**gmk – Guanylate kinase in Helicobacter pylori**

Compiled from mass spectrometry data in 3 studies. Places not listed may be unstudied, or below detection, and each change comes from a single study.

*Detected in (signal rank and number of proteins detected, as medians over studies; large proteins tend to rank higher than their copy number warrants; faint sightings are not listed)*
cultured cells | #570 of 1100 (3 studies, 460 to 990)

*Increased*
shaving supernatant of live Helicobacter pylori strain J99 cells | trypsin shaving vs no trypsin, 10 min, unfixed cells | 2.3× (n=4)
shaving supernatant of live Helicobacter pylori strain J99 cells | trypsin shaving vs no trypsin, 20 min, unfixed cells | 2.7× (n=4)